## Pseudomonas aeruginosa PA4012 – Lon N-terminal domain-containing protein

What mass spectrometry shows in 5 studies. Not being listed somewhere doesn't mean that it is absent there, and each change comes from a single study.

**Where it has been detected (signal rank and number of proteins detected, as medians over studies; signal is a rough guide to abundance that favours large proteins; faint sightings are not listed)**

- cultured cells  rank 2100 of 3800 (5 studies, 1600 to 2500)
- cultured cells (Pseudomonas aeruginosa with Pseudomonas phage phiKZ)  rank 2200 of 3300 (1 study)

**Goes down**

- Pseudomonas aeruginosa clinical isolate LESB58 grown in cation-adjusted Mueller-Hinton broth | hydrogen peroxide (2 h) vs untreated 2 h control | 2× (n=4)